## At2g32500 At2g32500, Arabidopsis thaliana

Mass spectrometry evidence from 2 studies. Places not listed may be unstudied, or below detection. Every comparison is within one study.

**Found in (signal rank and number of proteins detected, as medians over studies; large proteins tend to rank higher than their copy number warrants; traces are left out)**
whole plant; rank 6800 of 10000 (1 study)

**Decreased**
leaves of 28-day-old Arabidopsis thaliana plants; pNHP1 line vs wild type: 2.6× (n=3)
leaves of 28-day-old Arabidopsis thaliana plants; pNHP2 line vs wild type: 2.4× (n=3)